## AMPH (Amphiphysin), Bos taurus

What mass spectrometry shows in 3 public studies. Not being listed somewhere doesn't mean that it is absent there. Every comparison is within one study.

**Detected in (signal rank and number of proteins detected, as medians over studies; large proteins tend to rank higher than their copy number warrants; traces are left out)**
  arcuate nucleus	rank 250 of 4300 (1 study)
  cerebral cortex	rank 140 of 1200 (1 study)
  anterior pituitary	rank 2000 of 3800 (1 study)